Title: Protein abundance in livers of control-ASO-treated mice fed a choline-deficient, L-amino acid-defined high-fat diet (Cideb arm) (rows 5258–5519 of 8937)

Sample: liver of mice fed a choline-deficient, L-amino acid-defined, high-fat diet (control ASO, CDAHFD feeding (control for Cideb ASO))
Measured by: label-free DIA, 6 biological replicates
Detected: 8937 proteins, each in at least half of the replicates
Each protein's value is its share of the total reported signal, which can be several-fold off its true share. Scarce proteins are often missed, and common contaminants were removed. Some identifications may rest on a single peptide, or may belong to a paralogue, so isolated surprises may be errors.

Rank	Gene	Accession	Name	Abundance (ppm)	Found in
5258	Cln8	Q9QUK3	Protein CLN8	4.8	6/6
5259	Armh3	Q6PD19	Armadillo-like helical domain-containing protein 3	4.8	6/6
5260	Lcp2	Q60787	Lymphocyte cytosolic protein 2	4.8	6/6
5261	Lig3	P97386	DNA ligase 3	4.8	6/6
5262	Tmem119	Q8R138	Transmembrane protein 119	4.8	6/6
5263	Cep170b	Q80U49	Centrosomal protein of 170 kDa protein B	4.8	6/6
5264	St3gal3	P97325	CMP-N-acetylneuraminate-beta-1,4-galactoside alpha-2,3-sialyltransferase	4.8	6/6
5265	Champ1	Q8K327	Chromosome alignment-maintaining phosphoprotein 1	4.8	6/6
5266	Tmem30b	Q8BHG3	Cell cycle control protein 50B	4.8	6/6
5267	Sfxn3	Q91V61	Sideroflexin-3	4.8	6/6
5268	Cwc22	Q8C5N3	Pre-mRNA-splicing factor CWC22 homolog	4.8	6/6
5269	Pip5k1c	O70161	Phosphatidylinositol 4-phosphate 5-kinase type-1 gamma	4.8	6/6
5270	Mtg1	Q8R2R6	Mitochondrial ribosome-associated GTPase 1	4.8	6/6
5271	Tmem168	Q91VX9	Transmembrane protein 168	4.8	6/6
5272	Scamp5	Q9JKD3	Secretory carrier-associated membrane protein 5	4.8	6/6
5273	Srgap2	Q91Z67	SLIT-ROBO Rho GTPase-activating protein 2	4.8	6/6
5274	Scamp2	Q9ERN0	Secretory carrier-associated membrane protein 2	4.8	6/6
5275	Syf2	Q9D198	Pre-mRNA-splicing factor SYF2	4.8	6/6
5276	Nek6	Q9ES70	Serine/threonine-protein kinase Nek6	4.8	6/6
5277	Tmem102	Q3UPR7	Transmembrane protein 102	4.8	6/6
5278	Hkdc1/Hk2	Q91W97	Hexokinase HKDC1	4.8	6/6
5279	Znf512	Q69Z99	Zinc finger protein 512	4.8	6/6
5280	Acsm2	Q8K0L3	Acyl-coenzyme A synthetase ACSM2, mitochondrial	4.8	6/6
5281	Thnsl1	Q8BH55	Threonine synthase-like 1	4.8	6/6
5282	Dohh	Q99LN9	Deoxyhypusine hydroxylase	4.8	6/6
5283	Sh3bp1	P55194	SH3 domain-binding protein 1	4.8	6/6
5284	Slc25a51	Q5HZI9	Mitochondrial nicotinamide adenine dinucleotide transporter SLC25A51	4.8	6/6
5285	Dcaf13	Q6PAC3	DDB1- and CUL4-associated factor 13	4.8	6/6
5286	Dock7	Q8R1A4	Dedicator of cytokinesis protein 7	4.8	6/6
5287	Nox1	Q8CIZ9	NADPH oxidase 1	4.8	6/6
5288	Ehbp1l1	Q99MS7	EH domain-binding protein 1-like protein 1	4.8	6/6
5289	Rogdi	Q3TDK6	Protein rogdi homolog	4.8	6/6
5290	Vps50	Q8CI71	Syndetin	4.8	6/6
5291	Commd6	Q3V4B5	COMM domain-containing protein 6	4.8	6/6
5292	Igf1	P05017	Insulin-like growth factor 1	4.8	6/6
5293	Rsad2	Q8CBB9	S-adenosylmethionine-dependent nucleotide dehydratase RSAD2	4.8	6/6
5294	Lmbrd1	Q8K0B2	Lysosomal cobalamin transport escort protein LMBD1	4.7	6/6
5295	Xrcc4	Q924T3	DNA repair protein XRCC4	4.7	6/6
5296	Arid1b	E9Q4N7	AT-rich interactive domain-containing protein 1B	4.7	6/6
5297	Vps37c	Q8R105	Vacuolar protein sorting-associated protein 37C	4.7	6/6
5298	Aldh18a1	Q9Z110	Delta-1-pyrroline-5-carboxylate synthase	4.7	6/6
5299	Ddx10	Q80Y44	Probable ATP-dependent RNA helicase DDX10	4.7	6/6
5300	Dock9	Q8BIK4	Dedicator of cytokinesis protein 9	4.7	6/6
5301	Traf6	P70196	TNF receptor-associated factor 6	4.7	6/6
5302	Rhbdd1	Q8BHC7	Rhomboid-related protein 4	4.7	6/6
5303	Igkv2-137	P01630	Ig kappa chain V-II region 7S34.1	4.7	6/6
5304	Ppcdc	Q8BZB2	Phosphopantothenoylcysteine decarboxylase	4.7	6/6
5305	Slc4a2	P13808	Anion exchange protein 2	4.7	6/6
5306	Rprd1a	Q8VDS4	Regulation of nuclear pre-mRNA domain-containing protein 1A	4.7	6/6
5307	Ints8	Q80V86	Integrator complex subunit 8	4.7	6/6
5308	Naa40	Q8VE10	N-alpha-acetyltransferase 40	4.7	6/6
5309	Pfkfb3	A2AUP5	6-phosphofructo-2-kinase/fructose-2, 6-biphosphatase 3 splice variant 3	4.7	6/6
5310	Slc35b4	Q8CIA5	Nucleotide sugar transporter SLC35B4	4.7	6/6
5311	Utp4	Q8R2N2	U3 small nucleolar RNA-associated protein 4 homolog	4.7	6/6
5312	Sipa1	P46062	Signal-induced proliferation-associated protein 1	4.7	6/6
5313	Pold1	P52431	DNA polymerase delta catalytic subunit	4.7	6/6
5314	Gramd2b	Q6PEM6	GRAM domain-containing protein 2B	4.7	6/6
5315	Ptar1	A0A494B9V8	Protein prenyltransferase alpha subunit repeat containing 1	4.7	6/6
5316	Ngdn	Q9DB96	Neuroguidin	4.7	6/6
5317	Wdr20	Q9D5R2	WD repeat-containing protein 20	4.7	6/6
5318	Ccdc171	E9Q1U1	Coiled-coil domain-containing protein 171	4.7	6/6
5319	Micu2	Q8CD10	Calcium uptake protein 2, mitochondrial	4.7	6/6
5320	Ppp1r14a	Q91VC7	Protein phosphatase 1 regulatory subunit 14A	4.7	6/6
5321	Msto1	Q2YDW2	Protein misato homolog 1	4.7	6/6
5322	Slc7a5	Q9Z127	Large neutral amino acids transporter small subunit 1	4.7	6/6
5323	Mcl1	P97287	Induced myeloid leukemia cell differentiation protein Mcl-1 homolog	4.7	6/6
5324	Fhl3	Q9R059	Four and a half LIM domains protein 3	4.7	6/6
5325	Cbl	P22682	E3 ubiquitin-protein ligase CBL	4.7	6/6
5326	Sugp1	Q8CH02	SURP and G-patch domain-containing protein 1	4.7	6/6
5327	Clp1	Q99LI9	Polyribonucleotide 5'-hydroxyl-kinase Clp1	4.7	6/6
5328	Itpk1	Q8BYN3	Inositol-tetrakisphosphate 1-kinase	4.7	6/6
5329	Rnaseh2c	Q9CQ18	Ribonuclease H2 subunit C	4.7	6/6
5330	Cmss1	Q9CZT6	Protein CMSS1	4.7	6/6
5331	Foxk1	P42128	Forkhead box protein K1	4.7	6/6
5332	Fam151b	D3YUE4	Protein FAM151B	4.6	6/6
5333	Sparc	P07214	SPARC	4.6	6/6
5334	Igkv6-32	A0A140T8N9	Immunoglobulin kappa variable 6-32	4.6	6/6
5335	Cox20	Q9D7J4	Cytochrome c oxidase assembly protein COX20, mitochondrial	4.6	6/6
5336	Psmg4	P0C7N9	Proteasome assembly chaperone 4	4.6	6/6
5337	Entpd6	Q3U0P5	Ectonucleoside triphosphate diphosphohydrolase 6	4.6	6/6
5338	Irs1	P35569	Insulin receptor substrate 1	4.6	6/6
5339	Sting1	Q3TBT3	Stimulator of interferon genes protein	4.6	6/6
5340	Pla2g4a	P47713	Cytosolic phospholipase A2	4.6	6/6
5341	Coro2b	Q8BH44	Coronin-2B	4.6	6/6
5342	Tspo	P50637	Translocator protein	4.6	6/6
5343	Mvb12a	Q78HU3	Multivesicular body subunit 12A	4.6	6/6
5344	Mphosph10	Q810V0	U3 small nucleolar ribonucleoprotein protein MPP10	4.6	6/6
5345	Gtpbp6	Q3U6U5	Putative GTP-binding protein 6	4.6	6/6
5346	Pip5k1a	P70182	Phosphatidylinositol 4-phosphate 5-kinase type-1 alpha	4.6	6/6
5347	Itfg2	Q91WI7	KICSTOR complex protein ITFG2	4.6	6/6
5348	Pdcd11	Q6NS46	Protein RRP5 homolog	4.6	6/6
5349	Ireb2	Q811J3	Iron-responsive element-binding protein 2	4.6	6/6
5350	Nmrk1	Q91W63	Nicotinamide riboside kinase 1	4.6	3/6
5351	Xiap	Q60989	E3 ubiquitin-protein ligase XIAP	4.6	6/6
5352	Ash2l	Q91X20	Set1/Ash2 histone methyltransferase complex subunit ASH2	4.6	6/6
5353	Ppil4	Q9CXG3	Peptidyl-prolyl cis-trans isomerase-like 4	4.6	6/6
5354	Lage3	Q9CR70	EKC/KEOPS complex subunit Lage3	4.6	6/6
5355	Ddx51	Q6P9R1	ATP-dependent RNA helicase DDX51	4.6	6/6
5356	Tamm41	Q3TUH1	Phosphatidate cytidylyltransferase, mitochondrial	4.6	6/6
5357	Il18	P70380	Interleukin-18	4.6	6/6
5358	Kiaa0513	Q8R0A7	Uncharacterized protein KIAA0513	4.6	6/6
5359	Iqsec1	Q8R0S2	IQ motif and SEC7 domain-containing protein 1	4.6	6/6
5360	Tyw5	A2RSX7	tRNA wybutosine-synthesizing protein 5	4.6	6/6
5361	Itga6	Q61739	Integrin alpha-6	4.6	6/6
5362	Tcn2	O88968	Transcobalamin-2	4.6	6/6
5363	Zc3hc1	Q80YV2	Zinc finger C3HC-type protein 1	4.6	6/6
5364	Hemk2	Q6SKR2	Methyltransferase HEMK2	4.6	6/6
5365	Sbno1/Sbno2	Q689Z5	Protein strawberry notch homolog 1	4.6	6/6
5366	Stx2	Q00262	Syntaxin-2	4.6	6/6
5367	Chn2	Q80XD1	Beta-chimaerin	4.6	6/6
5368	Igkv6-13	A0A075B5N7	Immunoglobulin kappa variable 6-13	4.6	6/6
5369	Trappc1	Q5NCF2	Trafficking protein particle complex subunit 1	4.6	6/6
5370	Dusp28	Q8BTR5	Dual specificity phosphatase 28	4.6	6/6
5371	Ints4	Q8CIM8	Integrator complex subunit 4	4.6	6/6
5372	Nsd3	Q6P2L6	Histone-lysine N-methyltransferase NSD3	4.6	6/6
5373	Atg2a	Q6P4T0	Autophagy-related protein 2 homolog A	4.6	6/6
5374	Neo1	P97798	Neogenin	4.6	6/6
5375	Pnp2	Q9D8C9	Purine nucleoside phosphorylase	4.6	6/6
5376	Gpalpp1	Q69ZC8	GPALPP motifs-containing protein 1	4.6	6/6
5377	Maco1	Q7TQE6	Macoilin	4.6	6/6
5378	Dram2	Q9CR48	DNA damage-regulated autophagy modulator protein 2	4.6	6/6
5379	Vps8	Q0P5W1	Vacuolar protein sorting-associated protein 8 homolog	4.6	6/6
5380	Cox18	Q8VC74	Cytochrome c oxidase assembly protein COX18, mitochondrial	4.5	6/6
5381	Depdc7	Q91WS7	DEP domain-containing protein 7	4.5	6/6
5382	Rsl24d1	Q99L28	Probable ribosome biogenesis protein RLP24	4.5	6/6
5383	Ptdss1	Q99LH2	Phosphatidylserine synthase 1	4.5	6/6
5384	Mblac2	Q8BL86	Acyl-coenzyme A thioesterase MBLAC2	4.5	6/6
5385	Cyp4f16	Q99N17	Cytochrome P450 CYP4F16	4.5	6/6
5386	Ubtd1/Ubtd2	Q91WB7	Ubiquitin domain-containing protein 1	4.5	6/6
5387	Agap3	Q8VHH5	Arf-GAP with GTPase, ANK repeat and PH domain-containing protein 3	4.5	6/6
5388	Tmppe	D3Z286	Transmembrane protein with metallophosphoesterase domain	4.5	6/6
5389	C5ar1	P30993	C5a anaphylatoxin chemotactic receptor 1	4.5	6/6
5390	Nkiras2	Q9CR56	NF-kappa-B inhibitor-interacting Ras-like protein 2	4.5	6/6
5391	Lsm14b	Q8CGC4	Protein LSM14 homolog B	4.5	6/6
5392	Zc3h13	E9Q784	Zinc finger CCCH domain-containing protein 13	4.5	6/6
5393	Ddx20	Q9JJY4	Probable ATP-dependent RNA helicase DDX20	4.5	6/6
5394	Anapc2	Q8BZQ7	Anaphase-promoting complex subunit 2	4.5	6/6
5395	Mkrn2	Q9ERV1	E3 ubiquitin-protein ligase makorin-2	4.5	6/6
5396	Rbms2	Q8VC70	RNA-binding motif, single-stranded-interacting protein 2	4.5	6/6
5397	Cnnm3	Q32NY4	Metal transporter CNNM3	4.5	6/6
5398	Mapkap1	Q8BKH7	Target of rapamycin complex 2 subunit MAPKAP1	4.5	6/6
5399	Smurf2	A2A5Z6	E3 ubiquitin-protein ligase SMURF2	4.5	6/6
5400	Mad1l1	Q9WTX8	Mitotic spindle assembly checkpoint protein MAD1	4.5	6/6
5401	Ftsj3	Q9DBE9	pre-rRNA 2'-O-ribose RNA methyltransferase FTSJ3	4.5	6/6
5402	Islr	Q6GU68	Immunoglobulin superfamily containing leucine-rich repeat protein	4.5	6/6
5403	Mfge8	P21956	Lactadherin	4.5	6/6
5404	Thada	A8C756	tRNA (32-2'-O)-methyltransferase regulator THADA	4.5	6/6
5405	Cd180	Q62192	CD180 antigen	4.5	6/6
5406	Angel2	Q8K1C0	Protein angel homolog 2	4.5	6/6
5407	Pdf	S4R2K0	Peptide deformylase, mitochondrial	4.5	6/6
5408	Immp1l	Q9CQU8	Mitochondrial inner membrane protease subunit 1	4.5	6/6
5409	Ggps1	Q9WTN0	Geranylgeranyl pyrophosphate synthase	4.5	6/6
5410	Fastkd5	Q7TMV3	FAST kinase domain-containing protein 5, mitochondrial	4.5	6/6
5411	Cd177	Q8R2S8	CD177 antigen	4.5	6/6
5412	Adipor2	Q8BQS5	Adiponectin receptor protein 2	4.5	6/6
5413	Col15a1	O35206	Collagen alpha-1(XV) chain	4.5	6/6
5414	Npm3	Q9CPP0	Nucleoplasmin-3	4.5	6/6
5415	Leo1	Q5XJE5	RNA polymerase-associated protein LEO1	4.5	6/6
5416	Slc25a33/Slc25a36	Q3TZX3	Solute carrier family 25 member 33	4.5	6/6
5417	Noc4l	Q8BHY2	Nucleolar complex protein 4 homolog	4.5	6/6
5418	Usp18	Q9WTV6	Ubl carboxyl-terminal hydrolase 18	4.5	6/6
5419	Ubr5	Q80TP3	E3 ubiquitin-protein ligase UBR5	4.5	6/6
5420	Mpzl2	O70255	Myelin protein zero-like protein 2	4.5	6/6
5421	Sdc4	O35988	Syndecan-4	4.5	6/6
5422	Wdr89	Q9D0R9	WD repeat-containing protein 89	4.5	6/6
5423	Pptc7	Q6NVE9	Protein phosphatase PTC7 homolog	4.5	6/6
5424	Edem2	Q8BJT9	ER degradation-enhancing alpha-mannosidase-like protein 2	4.4	6/6
5425	Rnf135	Q9CWS1	E3 ubiquitin-protein ligase RNF135	4.4	6/6
5426	Mtx3	D3YTP3	Metaxin	4.4	6/6
5427	Tle5	P63002	TLE family member 5	4.4	6/6
5428	Ugt1a7	Q6ZQM8	UDP-glucuronosyltransferase 1A7	4.4	6/6
5429	Dnmbp	Q6TXD4	Dynamin-binding protein	4.4	6/6
5430	Ppil2	Q9D787	RING-type E3 ubiquitin-protein ligase PPIL2	4.4	6/6
5431	Sirt4	Q8R216	NAD-dependent protein lipoamidase sirtuin-4, mitochondrial	4.4	6/6
5432	Taf9/Taf9b	Q8VI33	Transcription initiation factor TFIID subunit 9	4.4	6/6
5433	Bmp1	P98063	Bone morphogenetic protein 1	4.4	6/6
5434	Llph	Q9D945	Protein LLP homolog	4.4	6/6
5435	Specc1l	Q2KN98	Cytospin-A	4.4	6/6
5436	Kif16b	B1AVY7	Kinesin-like protein KIF16B	4.4	6/6
5437	Tor2a	Q8R1J9	Torsin-2A	4.4	6/6
5438	Nol9	Q3TZX8	Polynucleotide 5'-hydroxyl-kinase NOL9	4.4	6/6
5439	Ccnt1	Q9QWV9	Cyclin-T1	4.4	6/6
5440	Spon2	Q8BMS2	Spondin-2	4.4	5/6
5441	Glmn	Q8BZM1	Glomulin	4.4	6/6
5442	Arsg	Q3TYD4	Arylsulfatase G	4.4	6/6
5443	Dapk1	Q80YE7	Death-associated protein kinase 1	4.4	6/6
5444	Trmt61a	Q80XC2	tRNA (adenine(58)-N(1))-methyltransferase catalytic subunit TRMT61A	4.4	6/6
5445	Limd2	Q8BGB5	LIM domain-containing protein 2	4.4	6/6
5446	Plscr1	Q9JJ00	Phospholipid scramblase 1	4.4	6/6
5447	Uxt	Q9WTZ0	Protein UXT	4.4	6/6
5448	Tmem65	Q4VAE3	Transmembrane protein 65	4.4	6/6
5449	Atp8b1	Q148W0	Phospholipid-transporting ATPase IC	4.4	6/6
5450	Tasor	Q69ZR9	Protein TASOR	4.4	6/6
5451	Wdfy3	Q6VNB8	WD repeat and FYVE domain-containing protein 3	4.4	6/6
5452	Bet1l	O35153	BET1-like protein	4.4	6/6
5453	Wdfy4	E9Q2M9	WD repeat- and FYVE domain-containing protein 4	4.4	6/6
5454	Tmem41b	Q8K1A5	Transmembrane protein 41B	4.4	6/6
5455	Snx30	Q8CE50	Sorting nexin-30	4.4	6/6
5456	Zcchc24	B2RVL6	Zinc finger CCHC domain-containing protein 24	4.4	6/6
5457	Ipo8	Q7TMY7	Importin-8	4.4	6/6
5458	Ptbp2	Q91Z31	Polypyrimidine tract-binding protein 2	4.4	6/6
5459	Add2	Q9QYB8	Beta-adducin	4.4	6/6
5460	Nol11	Q8BJW5	Nucleolar protein 11	4.4	6/6
5461	Bloc1s6	Q9R0C0	Biogenesis of lysosome-related organelles complex 1 subunit 6	4.4	6/6
5462	Dicer1	Q8R418	Endoribonuclease Dicer	4.4	6/6
5463	Rbm33	Q9CXK9	RNA-binding protein 33	4.4	6/6
5464	Pgm2l1	Q8CAA7	Glucose 1,6-bisphosphate synthase	4.4	6/6
5465	Trp53i11	Q4QQM4	Tumor protein p53-inducible protein 11	4.4	6/6
5466	Fer	P70451	Tyrosine-protein kinase Fer	4.4	6/6
5467	Wtap	Q9ER69	Pre-mRNA-splicing regulator WTAP	4.4	6/6
5468	Trappc10	Q3TLI0	Trafficking protein particle complex subunit 10	4.4	6/6
5469	Herc1	E9PZP8	HECT and RLD domain containing E3 ubiquitin protein ligase family member 1	4.4	6/6
5470	Cpd	O89001	Carboxypeptidase D	4.4	6/6
5471	Polr3f	Q921X6	DNA-directed RNA polymerase III subunit RPC6	4.4	6/6
5472	Arhgap30	Q640N3	Rho GTPase-activating protein 30	4.4	6/6
5473	Mepce	Q8K3A9	7SK snRNA methylphosphate capping enzyme	4.3	6/6
5474	Tmem260	Q8BMD6	Protein O-mannosyl-transferase TMEM260	4.3	6/6
5475	Nhp2	Q9CRB2	H/ACA ribonucleoprotein complex subunit 2	4.3	6/6
5476	Zdhhc6	Q9CPV7	Palmitoyltransferase ZDHHC6	4.3	6/6
5477	Tpst1	O70281	Protein-tyrosine sulfotransferase 1	4.3	6/6
5478	Alg1	Q921Q3	Chitobiosyldiphosphodolichol beta-mannosyltransferase	4.3	6/6
5479	Stx17	Q9D0I4	Syntaxin-17	4.3	6/6
5480	Dhx37	Q6NZL1	DEAH (Asp-Glu-Ala-His) box polypeptide 37	4.3	6/6
5481	Stag1	Q9D3E6	Cohesin subunit SA-1	4.3	6/6
5482	Fbxw9	F8VPX2	F-box and WD-40 domain protein 9	4.3	6/6
5483	Naa20	P61600	N-alpha-acetyltransferase 20	4.3	6/6
5484	Dock6	Q8VDR9	Dedicator of cytokinesis protein 6	4.3	6/6
5485	Dyrk1a/Dyrk1b	Q61214	Dual specificity tyrosine-phosphorylation-regulated kinase 1A	4.3	6/6
5486	Trappc9	Q3U0M1	Trafficking protein particle complex subunit 9	4.3	6/6
5487	Glt1d1	A4FUP9	Glycosyltransferase 1 domain-containing protein 1	4.3	6/6
5488	Rtf2	Q99K95	Replication termination factor 2	4.3	6/6
5489	Impact	O55091	Protein IMPACT	4.3	6/6
5490	Kptn	Q8VCX6	KICSTOR complex protein kaptin	4.3	6/6
5491	Ahr	P30561	Aryl hydrocarbon receptor	4.3	6/6
5492	Tmem201	A2A8U2	Transmembrane protein 201	4.3	6/6
5493	Zmynd8	A2A484	Zinc finger, MYND-type containing 8	4.3	6/6
5494	Tmem186	Q9CR76	Transmembrane protein 186	4.3	6/6
5495	Etfbkmt	Q80ZM3	Electron transfer flavoprotein beta subunit lysine methyltransferase	4.3	6/6
5496	Noc3l	Q8VI84	Nucleolar complex protein 3 homolog	4.3	6/6
5497	Nagpa	Q8BJ48	N-acetylglucosamine-1-phosphodiester alpha-N-acetylglucosaminidase	4.3	6/6
5498	Mycbp2	Q7TPH6	E3 ubiquitin-protein ligase MYCBP2	4.3	6/6
5499	Garem1	Q3UFT3	GRB2-associated and regulator of MAPK protein	4.3	6/6
5500	Nme6	O88425	Nucleoside diphosphate kinase 6	4.3	6/6
5501	Dgkk	F6UUZ3	Diacylglycerol kinase	4.3	5/6
5502	Dhx32	Q8BZS9	Putative pre-mRNA-splicing factor ATP-dependent RNA helicase DHX32	4.3	6/6
5503	Pbrm1	Q8BSQ9	Protein polybromo-1	4.3	6/6
5504	Rpp38	Q80UU2	Ribonuclease P protein subunit p38	4.3	6/6
5505	S100g	P97816	Protein S100-G	4.3	6/6
5506	Pi4kb	Q8BKC8	Phosphatidylinositol 4-kinase beta	4.3	6/6
5507	Nifk	Q91VE6	MKI67 FHA domain-interacting nucleolar phosphoprotein	4.3	6/6
5508	Dip2b	Q3UH60	Disco-interacting protein 2 homolog B	4.3	6/6
5509	Mknk1	O08605	MAP kinase-interacting serine/threonine-protein kinase 1	4.3	6/6
5510	Stk38l	Q7TSE6	Serine/threonine-protein kinase 38-like	4.3	6/6
5511	Tmem219	Q9D123	Insulin-like growth factor-binding protein 3 receptor	4.3	5/6
5512	Ghr	P16882	Growth hormone receptor	4.3	6/6
5513	Hpf1	Q8CFE2	Histone PARylation factor 1	4.3	6/6
5514	Skt	A2AQ25	Sickle tail protein	4.3	6/6
5515	Snrk	Q8VDU5	SNF-related serine/threonine-protein kinase	4.3	6/6
5516	Slc1a5	P51912	Neutral amino acid transporter B(0)	4.2	6/6
5517	Celf2	Q9Z0H4	CUGBP Elav-like family member 2	4.2	6/6
5518	Dido1	Q8C9B9	Death-inducer obliterator 1	4.2	6/6
5519	Vps18	Q8R307	Vacuolar protein sorting-associated protein 18 homolog	4.2	6/6